**Callus versus in vitro plantlet leaves in Coffea arabica [1-374 of 1498]**

Callus of Arabian coffee was compared with leaves of plantlets grown in vitro. Callus is an undifferentiated, proliferating cell mass grown on medium with growth regulators, while leaves are differentiated photosynthetic organs. The comparison was used to look for proteins, particularly those of auxin homeostasis, that change with the state of differentiation.

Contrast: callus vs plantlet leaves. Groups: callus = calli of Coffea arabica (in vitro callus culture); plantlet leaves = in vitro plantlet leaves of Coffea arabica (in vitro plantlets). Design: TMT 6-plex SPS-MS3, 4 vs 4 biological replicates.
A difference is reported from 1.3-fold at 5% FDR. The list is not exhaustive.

Of 2331 proteins compared, 744 were higher and 754 lower in “callus” than in “plantlet leaves”.

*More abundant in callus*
CDO98552, Kunitz trypsin inhibitor 5	34-fold
CDO97873, Putative lipid-transfer protein DIR1	32-fold
CDP04088, Apyrase	30-fold
CDO98560, Miraculin	30-fold
CDP18509, Cysteine proteinase inhibitor 5	28-fold
CDP15759, Receptor-like protein 33	23-fold
CDO97325, Pathogenesis-related protein 1B	22-fold
CDP02150	22-fold
CDP06109, Probable glutathione S-transferase	21-fold
CDP12010, Alcohol dehydrogenase 1	20-fold
CDP12304, Gibberellin-regulated protein 4	20-fold
CDP09728	20-fold
CDP12362	19-fold
CDP00178, Probable xyloglucan endotransglucosylase/hydrolase protein 33	19-fold
CDP03301, Bark storage protein A	18-fold
CDP16892, Acidic endochitinase	18-fold
CDP04489, Cysteine proteinase inhibitor 1	17-fold
CDP18241	15-fold
CDO99717, Pectinesterase/pectinesterase inhibitor 18	15-fold
CDP14520, Expansin-like A1	15-fold
CDO97476, Aminotransferase ALD1, chloroplastic	15-fold
CDP15781, Probable inactive purple acid phosphatase 27	14-fold
CDP07624, Cytochrome P450 708A2	14-fold
CDP12588	14-fold
CDP09754, Glutathione S-transferase T1	13-fold
CDP19854, Probable sarcosine oxidase	12-fold
CDP12596, Berberine bridge enzyme-like 18	12-fold
CDP14600, Germin-like protein subfamily 1 member 7	12-fold
CDO97229, Basic secretory protease	12-fold
CDO99592, Polyphenol oxidase, chloroplastic	12-fold
CDP09079, Laccase-3	12-fold
CDP18238, Universal stress protein PHOS34	12-fold
CDP14907, Germin-like protein 3-6	11-fold
CDP02145, Alpha-dioxygenase 2	11-fold
CDP01879, Alpha-mannosidase	11-fold
CDP11514	11-fold
CDP12234, Endoglucanase 1	11-fold
CDP05192, Oxalate--CoA ligase	10-fold
CDP10190, Class V chitinase	10-fold
CDP10698, Germin-like protein subfamily 1 member 14	9.9-fold
CDP02462, L-ascorbate oxidase homolog	9.8-fold
CDP03612, Probable aspartic proteinase GIP2	9.5-fold
CDP10935, Aspartic proteinase Asp1	9.2-fold
CDO97206	9.2-fold
CDP15081, Probable pectate lyase 18	9-fold
CDP16197	8.7-fold
CDP15120, UDP-glycosyltransferase 75C1	8.6-fold
CDP00817, Pectinesterase inhibitor 7	8.5-fold
CDO96939, Dirigent protein 21	8.5-fold
CDP18910, Cytochrome P450 708A2	8.3-fold
CDP00264	8.3-fold
CDP06456, Pyruvate decarboxylase 1	8.3-fold
CDP07044, Serine carboxypeptidase-like 48	8.1-fold
CDP15780, Probable inactive purple acid phosphatase 27	8.1-fold
CDP14657, Kirola	8-fold
CDO99610	7.9-fold
CDO99718	7.8-fold
CDP16024, 7-deoxyloganetic acid glucosyltransferase	7.7-fold
CDO97010, Purple acid phosphatase 2	7.4-fold
CDP11520, Reticuline oxidase	7.3-fold
CDP13034	7.1-fold
CDP08669	6.9-fold
CDO97904, Beta-fructofuranosidase, insoluble isoenzyme CWINV3	6.9-fold
CDP11888, UDP-glycosyltransferase 71A16	6.9-fold
CDP13790, Glucan endo-1,3-beta-glucosidase 13	6.8-fold
CDP01617	6.7-fold
CDP15123, Probable xyloglucan endotransglucosylase/hydrolase protein 16	6.7-fold
CDP18184	6.6-fold
CDP01414, L-ascorbate oxidase	6.6-fold
CDO98292	6.6-fold
CDP07753	6.4-fold
CDP07813	6.2-fold
CDP11579, Probable glutathione S-transferase parC	6.2-fold
CDP16155	6.1-fold
CDP19301, Phenylacetaldehyde reductase	6-fold
CDP17748, Nectarin-1	5.9-fold
CDP15015, Malate synthase, glyoxysomal	5.7-fold
CDP19306	5.7-fold
CDP02212	5.6-fold
CDP18857, Aspartyl protease family protein At5g10770	5.6-fold
CDP01966, Peroxidase 72	5.6-fold
CDP11801, Peroxidase 3	5.6-fold
CDP05792, Pectinesterase/pectinesterase inhibitor PPE8B	5.6-fold
CDP10318, Major allergen Pru ar 1	5.6-fold
CDP04718, Alcohol dehydrogenase 1	5.5-fold
CDP10778, Dirigent protein 11	5.5-fold
CDP08970, Chitinase 2	5.5-fold
CDP11973, Uncharacterized acetyltransferase At3g50280	5.4-fold
CDP08119, 2-alkenal reductase (NADP(+)-dependent)	5.4-fold
CDP10407, Embryo-specific protein ATS3A	5.4-fold
CDP07012, Serine carboxypeptidase-like 51	5.4-fold
CDP02115, GDSL esterase/lipase At5g14450	5.3-fold
CDP20356, Probable aldo-keto reductase 4	5.2-fold
CDP20458	5.1-fold
CDP01027, Probable beta-D-xylosidase 7	5.1-fold
CDP06220, UDP-glycosyltransferase 71K2	5.1-fold
CDP00929, UDP-glycosyltransferase 91C1	5-fold
CDP10320, Major allergen Pru ar 1	5-fold
CDP03316, Aspartate aminotransferase, cytoplasmic	5-fold
CDP02788, 14-3-3-like protein GF14-C	5-fold
CDP18459, Glycerophosphodiester phosphodiesterase GDPD6	4.9-fold
CDP11239	4.9-fold
CDO99300, Disease resistance RPP8-like protein 3	4.8-fold
CDP10319, Major allergen Pru ar 1	4.8-fold
CDP07855, UDP-glycosyltransferase 73C3	4.8-fold
CDP03044, Pectinesterase inhibitor 7	4.6-fold
CDP16888	4.5-fold
CDP02510, PI-PLC X domain-containing protein At5g67130	4.5-fold
CDO98669	4.5-fold
CDP21311, Triacylglycerol lipase OBL1	4.5-fold
CDP10289, Probable aldo-keto reductase 2	4.5-fold
CDP07317, Dehydrin ERD14	4.5-fold
CDP03995, UDP-glycosyltransferase 74G1	4.5-fold
CDP05567, Probable L-gulonolactone oxidase 6	4.4-fold
CDP01813	4.4-fold
CDP19038	4.4-fold
CDP18121, Alpha-galactosidase	4.3-fold
CDP09755	4.3-fold
CDP16397	4.3-fold
CDP21875	4.1-fold
CDO99907	4.1-fold
CDP02505	4.1-fold
CDO98048, Acid phosphatase 1	4.1-fold
CDO96745	4-fold
CDP01046	4-fold
CDP10334	4-fold
CDP07882, Premnaspirodiene oxygenase	3.9-fold
CDP13576, Phosphoglycerate kinase, cytosolic	3.8-fold
CDP19578, Polyneuridine-aldehyde esterase	3.8-fold
CDO98140	3.8-fold
CDO99537	3.8-fold
CDP01294, Oryzain beta chain	3.7-fold
CDP03948, Cysteine-rich repeat secretory protein 55	3.7-fold
CDP14701, Tetrahydrocannabinolic acid synthase	3.7-fold
CDP06551, Universal stress protein PHOS32	3.7-fold
CDP04065, Peroxidase 4	3.6-fold
P08216, Malate synthase, glyoxysomal from Cucumis sativus	3.6-fold
CDP08351, Protein ECERIFERUM 26-like	3.6-fold
CDP10711, Patellin-3	3.6-fold
CDO99212, Deacetoxyvindoline 4-hydroxylase	3.6-fold
CDO97479, Beta-xylosidase/alpha-L-arabinofuranosidase 2	3.5-fold
CDP02582, Peroxidase 73	3.5-fold
CDP13563, Glyceraldehyde-3-phosphate dehydrogenase GAPCP2, chloroplastic	3.5-fold
CDO97637	3.5-fold
CDP07872	3.5-fold
CDP12237, Probable inactive purple acid phosphatase 27	3.5-fold
CDP02997, Plasma membrane ATPase 2	3.5-fold
CDP06462, AMP deaminase	3.4-fold
CDO97058, Glucan endo-1,3-beta-D-glucosidase	3.4-fold
CDP01682	3.4-fold
CDO99938	3.4-fold
CDO98809	3.4-fold
PFP-ALPHA, Pyrophosphate--fructose 6-phosphate 1-phosphotransferase subunit alpha from Solanum tuberosum	3.4-fold
CDP20787, Glycine-rich protein DC7.1	3.4-fold
CDO98200, Acetylornithine aminotransferase, mitochondrial	3.4-fold
CDP03031	3.3-fold
CDO98503	3.3-fold
CDP00799, Kirola	3.3-fold
CDP15504	3.3-fold
CDP13870, Cytochrome P450 714A1	3.3-fold
CDP15410	3.3-fold
CDP21255	3.3-fold
AHA8, ATPase 8, plasma membrane-type from Arabidopsis thaliana	3.2-fold
CDO98178, Glycerol kinase	3.2-fold
CDP11250, Glycine cleavage system H protein 2, mitochondrial	3.2-fold
CDP00701, Fructose-bisphosphate aldolase 3, chloroplastic	3.2-fold
CDP01541, ATP-dependent 6-phosphofructokinase 5, chloroplastic	3.1-fold
CDP06146, Subtilisin-like protease SBT5.3	3.1-fold
CDP05012, Cytochrome b5 isoform E	3.1-fold
CDP18382, Superoxide dismutase	3.1-fold
CDP11536	3.1-fold
CDP07527, Glucose-6-phosphate isomerase, cytosolic 1	3.1-fold
CDP15849	3.1-fold
CDP10299	3.1-fold
CDP01089, Protein PHOSPHATE-INDUCED 1	3.1-fold
CDP03557	3.1-fold
CDP01938, Cytochrome P450 84A4	3.1-fold
CDP17032, ABC transporter B family member 14	3-fold
CDP00179, Benzaldehyde dehydrogenase, mitochondrial	3-fold
CDP14135, Zeatin O-glucosyltransferase	3-fold
CDP10240, Probable 2-oxoacid dependent dioxygenase	3-fold
CDP00580	3-fold
CDP13717, Fasciclin-like arabinogalactan protein 1	3-fold
CDP04357, Protein disulfide isomerase-like 1-4	3-fold
CDP00960, Phosphoenolpyruvate carboxykinase (ATP) 1	2.9-fold
CDP10280, Probable aldo-keto reductase 2	2.9-fold
CDP10104, Polygalacturonase inhibitor	2.9-fold

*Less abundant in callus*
CDP18510	21-fold
CDP03826, Photosystem I reaction center subunit IV B, chloroplastic	13-fold
CDP09617, Lichenase	12-fold
CDO98021, Protein CURVATURE THYLAKOID 1C, chloroplastic	12-fold
CDP21021, Phenylcoumaran benzylic ether reductase Pyrc5	12-fold
psaC, Photosystem I iron-sulfur center from Dioscorea elephantipes	12-fold
CDP17606, Photosystem I reaction center subunit III, chloroplastic	11-fold
CDP14743, Photosystem II repair protein PSB27-H1, chloroplastic	11-fold
CDP06535, Fructose-1,6-bisphosphatase, chloroplastic	10-fold
CDP04367, Chlorophyll a-b binding protein 6A, chloroplastic	10-fold
CDP16242, Thaumatin-like protein	9.9-fold
CDP18337, Dirigent protein 11	9.7-fold
CDP17070, Calvin cycle protein CP12-2, chloroplastic	9.7-fold
CDP17852, Acidic endochitinase	9.4-fold
CDP04798, Allergen Act d 3	9.3-fold
CDP21410, Pterocarpan synthase 1	9.2-fold
CDP03095, Auxin-binding protein ABP20	9.1-fold
CDP12988, Glycine cleavage system H protein, mitochondrial	8.9-fold
CDO99700, Oxygen-evolving enhancer protein 3, chloroplastic	8.6-fold
CDP11537, Chlorophyll a-b binding protein CP26, chloroplastic	8.5-fold
CDP06495, Chlorophyll a-b binding protein CP29.2, chloroplastic	8.3-fold
atpA, ATP synthase subunit alpha, chloroplastic from Atropa belladonna	8.2-fold
CDP02690, Serine hydroxymethyltransferase, mitochondrial	8.1-fold
CDP02651, Probable xyloglucan endotransglucosylase/hydrolase protein 6	8-fold
CDP18975, Light-regulated protein 1, chloroplastic	8-fold
CDP01335, Patatin-like protein 2	7.9-fold
CDP06131	7.9-fold
petB, Cytochrome b6 from Coffea arabica	7.8-fold
CDP10910, Photosystem II 22 kDa protein, chloroplastic	7.8-fold
CDP13340, Chlorophyll a-b binding protein, chloroplastic	7.7-fold
CDP02430, Oxygen-evolving enhancer protein 1, chloroplastic	7.7-fold
psbH, Photosystem II reaction center protein H from Coffea arabica	7.5-fold
CDP10720	7.4-fold
CDP11638, Acidic endochitinase	7.4-fold
RBCS2, Ribulose bisphosphate carboxylase small subunit, chloroplastic 2 from Solanum tuberosum	7.3-fold
CDP07271, Glyceraldehyde-3-phosphate dehydrogenase B, chloroplastic	7.3-fold
CDP10980	7.3-fold
CDP09734, Zeaxanthin epoxidase, chloroplastic	7.3-fold
petA, Cytochrome f from Coffea arabica	7.3-fold
psbE, Cytochrome b559 subunit alpha from Cuscuta reflexa	7.2-fold
CDO98255	7.2-fold
CDP05910, Thioredoxin M4, chloroplastic	7.2-fold
rpl22, Large ribosomal subunit protein uL22c from Coffea arabica	7.1-fold
CDP06588	7.1-fold
CDP17859, Oxygen-evolving enhancer protein 2, chloroplastic	7.1-fold
CDP07025	7-fold
CDP04403, ATP synthase gamma chain, chloroplastic	7-fold
CDO99040, Photosystem I reaction center subunit II, chloroplastic	7-fold
CDO99047, Primary amine oxidase	7-fold
atpB, ATP synthase subunit beta, chloroplastic from Lepidium virginicum	7-fold
CDP01892, Ferredoxin--NADP reductase, leaf-type isozyme, chloroplastic	6.9-fold
CDP00127, Ribulose bisphosphate carboxylase/oxygenase activase 1, chloroplastic	6.9-fold
CDP20139, Ribulose bisphosphate carboxylase small chain SSU11A, chloroplastic	6.9-fold
CDP01104, Thylakoid lumenal 29 kDa protein, chloroplastic	6.8-fold
CDP02099, 50S ribosomal protein L12, chloroplastic	6.7-fold
CDP08728, Protein CURVATURE THYLAKOID 1A, chloroplastic	6.7-fold
CDP08699, Rhodanese-like domain-containing protein 4, chloroplastic	6.7-fold
CDP18560, Glyceraldehyde-3-phosphate dehydrogenase A, chloroplastic	6.7-fold
CDP13794	6.6-fold
CDP12284, Chlorophyll a-b binding protein P4, chloroplastic	6.6-fold
CDP21726, Miraculin	6.6-fold
CDO97326, Pathogenesis-related leaf protein 4	6.5-fold
CDP09836, PGR5-like protein 1A, chloroplastic	6.5-fold
CDP19007, Chlorophyll a-b binding protein 36, chloroplastic	6.4-fold
CDP17964, UPF0603 protein At1g54780, chloroplastic	6.3-fold
CDP09032, Osmotin-like protein	6.3-fold
CDP15963, ATP-dependent zinc metalloprotease FTSH 2, chloroplastic	6.3-fold
CDP11894, Cytochrome b6-f complex iron-sulfur subunit 1, chloroplastic	6.2-fold
CDP03668, Chlorophyllase-1	6.1-fold
CDP03634, Ribosome-recycling factor, chloroplastic	6.1-fold
CDP17051, Long chain acyl-CoA synthetase 6, peroxisomal	6.1-fold
CDP02435	6-fold
CDO97468, Chlorophyll a-b binding protein CP24 10A, chloroplastic	6-fold
psbC, Photosystem II CP43 reaction center protein from Coffea arabica	6-fold
CDP14079	6-fold
CDP16234, Fatty acid hydroperoxide lyase, chloroplastic	5.9-fold
RBCS2, Ribulose bisphosphate carboxylase small subunit, chloroplastic 2 from Nicotiana sylvestris	5.9-fold
CDP06894, Germin-like protein 9-3	5.9-fold
psbD, Photosystem II D2 protein from Coffea arabica	5.8-fold
rbcL, Ribulose bisphosphate carboxylase large chain from Borago officinalis	5.8-fold
CDP11724, Phosphoribulokinase, chloroplastic	5.7-fold
CDP02111, Carbonic anhydrase, chloroplastic	5.7-fold
CDP04183	5.7-fold
CDP12835, Citrate-binding protein	5.7-fold
CAB7, Chlorophyll a-b binding protein 7, chloroplastic from Nicotiana tabacum	5.7-fold
CDP16686, 30S ribosomal protein S21, chloroplastic	5.7-fold
CDP08046, UDP-glycosyltransferase 708C1	5.6-fold
CDP19703, Pathogenesis-related protein P2	5.6-fold
CDP14514, Protein HIGH CHLOROPHYLL FLUORESCENCE PHENOTYPE 244, chloroplastic	5.6-fold
CDP13574, Phosphoglycerate kinase, chloroplastic	5.6-fold
CDP19694	5.6-fold
CDP04086, Apyrase	5.6-fold
CDP14198, Non-specific lipid-transfer protein	5.5-fold
DXMT, 3,7-dimethylxanthine N-methyltransferase from Coffea arabica	5.5-fold
CDP15323, Peptidyl-prolyl cis-trans isomerase FKBP16-4, chloroplastic	5.5-fold
CDP16893, Acidic endochitinase	5.5-fold
psaA, Photosystem I P700 chlorophyll a apoprotein A1 from Coffea arabica	5.5-fold
CDP01929, Fructose-bisphosphate aldolase, chloroplastic	5.5-fold
CDP08004, Calcium sensing receptor, chloroplastic	5.4-fold
CDP12299	5.4-fold
CDP20847	5.3-fold
CDP20929	5.3-fold
rbcL, Ribulose bisphosphate carboxylase large chain from Coffea arabica	5.3-fold
CDO98023, 30S ribosomal protein S17, chloroplastic	5.3-fold
CDP00797, MLP-like protein 31	5.3-fold
CDO98727, 30S ribosomal protein S1, chloroplastic	5.3-fold
CDP08335	5.2-fold
CDP14328, Photosynthetic NDH subunit of subcomplex B 2, chloroplastic	5.2-fold
P27774, Phosphoribulokinase, chloroplastic from Mesembryanthemum crystallinum	5.2-fold
atpB, ATP synthase subunit beta, chloroplastic from Coffea arabica	5.2-fold
CDP03629, Chloroplast stem-loop binding protein of 41 kDa a, chloroplastic	5.1-fold
CDP03395, Heme-binding-like protein At3g10130, chloroplastic	5.1-fold
CDP14343, Magnesium-protoporphyrin IX monomethyl ester [oxidative] cyclase 2, chloroplastic	5.1-fold
CDP01616	5.1-fold
CDP16182, Bark storage protein A	5.1-fold
CDP10880, Basic endochitinase	5-fold
CDP20928	5-fold
CDP05663, CSC1-like protein ERD4	5-fold
CDP01546	5-fold
CDP11114, Probable plastid-lipid-associated protein 12, chloroplastic	5-fold
CDP14065, Sedoheptulose-1,7-bisphosphatase, chloroplastic	5-fold
CDP13668, Fructose-bisphosphate aldolase 5, cytosolic	4.9-fold
P49357, Serine hydroxymethyltransferase 1, mitochondrial from Flaveria pringlei	4.9-fold
CDO96912, GDSL esterase/lipase At1g29670	4.9-fold
CDP21402, Elongation factor Tu, chloroplastic	4.9-fold
rbcL, Ribulose bisphosphate carboxylase large chain from Monarda didyma	4.8-fold
P81664, Phosphoribulokinase from Pinus pinaster	4.8-fold
CDP13530, ATP synthase subunit b', chloroplastic	4.8-fold
CDP17035, Protein translocase subunit SecA, chloroplastic	4.8-fold
psbB, Photosystem II CP47 reaction center protein from Fagopyrum esculentum	4.8-fold
rbcL, Ribulose bisphosphate carboxylase large chain from Eriodictyon californicum	4.8-fold
CDP14199	4.8-fold
CDP03574, Probable histone H2AXa	4.8-fold
CDP06912, Ferredoxin-3, chloroplastic	4.8-fold
CAB13, Chlorophyll a-b binding protein 13, chloroplastic from Solanum lycopersicum	4.8-fold
CDP09902	4.8-fold
CDO97534, Probable plastid-lipid-associated protein 4, chloroplastic	4.8-fold
CDP09104, Protein PLASTID TRANSCRIPTIONALLY ACTIVE 16, chloroplastic	4.8-fold
CDP20245, Norbelladine synthase	4.8-fold
CDP13618, Photosystem II 10 kDa polypeptide, chloroplastic	4.7-fold
CDP08258, Glycine dehydrogenase (decarboxylating), mitochondrial	4.7-fold
TUFA, Elongation factor Tu, chloroplastic from Glycine max	4.7-fold
CDP06228, PsbP domain-containing protein 6, chloroplastic	4.7-fold
CDP10137, Probable plastid-lipid-associated protein 13, chloroplastic	4.7-fold
CDP05887, Protochlorophyllide reductase, chloroplastic	4.7-fold
CDP20257, Thioredoxin X, chloroplastic	4.7-fold
CDP19374, Ribulose-phosphate 3-epimerase, chloroplastic	4.6-fold
RPS10, Small ribosomal subunit protein uS10c from Mesembryanthemum crystallinum	4.6-fold
CDP20135	4.6-fold
atpF, ATP synthase subunit b, chloroplastic from Coffea arabica	4.6-fold
CDP17822, 50S ribosomal protein L1, chloroplastic	4.6-fold
CDO98954, Pyruvate, phosphate dikinase, chloroplastic	4.6-fold
CDP06328, Chlorophyll a-b binding protein 21, chloroplastic	4.6-fold
CDP02149	4.6-fold
CDO96991, Fructose-bisphosphate aldolase 2, chloroplastic	4.6-fold
petD, Cytochrome b6-f complex subunit 4 from Nymphaea alba	4.6-fold
CDP00197, MLP-like protein 423	4.6-fold
psbE, Cytochrome b559 subunit alpha from Oenothera berteroana	4.5-fold
CDP18827	4.5-fold
CDO98499, Calcium sensing receptor, chloroplastic	4.5-fold
CDP04159, Phosphoglycolate phosphatase 1A, chloroplastic	4.5-fold
UGE-1, UDP-glucose 4-epimerase 1 from Oryza sativa	4.5-fold
CDP15251, PsbP-like protein 1, chloroplastic	4.5-fold
rpl14, Large ribosomal subunit protein uL14c from Coffea arabica	4.4-fold
atpE, ATP synthase epsilon chain, chloroplastic from Coffea arabica	4.4-fold
CDP06084, Heme-binding-like protein At3g10130, chloroplastic	4.4-fold
CDP11563, Bifunctional monodehydroascorbate reductase and carbonic anhydrase nectarin-3	4.4-fold
CDO98297	4.4-fold
CDP11022	4.4-fold
CDP03987, Photosystem I reaction center subunit XI, chloroplastic	4.4-fold
CDO98810, Major allergen Pru ar 1	4.3-fold
CDP05208, Remorin	4.3-fold
GLN2, Glutamine synthetase, chloroplastic from Brassica napus	4.3-fold
atpA, ATP synthase subunit alpha, chloroplastic from Coffea arabica	4.3-fold
CDO98271	4.2-fold
At5g65350, Histone H3-like 5 from Arabidopsis thaliana	4.2-fold
CDP00624, 50S ribosomal protein L15, chloroplastic	4.2-fold
CDP06184	4.2-fold
CDO99062, Ferredoxin-3, chloroplastic	4.2-fold
CDP03042, Peroxiredoxin Q, chloroplastic	4.2-fold
CDP08481, Serine--glyoxylate aminotransferase	4.2-fold
CDP02128, Peptidyl-prolyl cis-trans isomerase CYP38, chloroplastic	4.2-fold
rpl2-B, Large ribosomal subunit protein uL2cy from Coffea arabica	4.1-fold
CDP15047	4.1-fold
CDP00020	4.1-fold
CDP16885	4.1-fold
CDP05950	4.1-fold

Callus has far less photosynthetic and photorespiratory machinery than leaves: photosystem I subunits, light-harvesting proteins, CP12, chloroplast FBPase, glycine cleavage H protein and serine hydroxymethyltransferase are all much lower. Proteins raised in callus include protease inhibitors (Kunitz inhibitor, miraculin, cystatins) and defence proteins such as PR-1 and DIR1, and the auxin-binding protein ABP20 is lower. The two materials differ in tissue type, medium and growth regulators, so the changes reflect the whole culture state and not a single factor. The study used only two biological replicates per tissue, so the four replicate values per group are repeat measurements of those two samples and are not independent.